# Bos taurus Chondroadherin like (CHADL)

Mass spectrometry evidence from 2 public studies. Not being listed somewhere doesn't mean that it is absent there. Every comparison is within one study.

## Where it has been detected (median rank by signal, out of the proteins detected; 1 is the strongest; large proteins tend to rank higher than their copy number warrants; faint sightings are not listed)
  vitreous humor	rank 560 of 1200 (1 study)

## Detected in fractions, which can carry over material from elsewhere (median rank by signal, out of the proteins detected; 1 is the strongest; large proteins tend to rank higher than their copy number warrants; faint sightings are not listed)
  articular cartilage, culture medium	rank 60 of 470 (1 study)

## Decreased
  TNFα/IL-6/sIL-6R cytokines vs untreated — culture medium of knee articular cartilage explants from 1-2-week-old calves — 1.7× (n=3)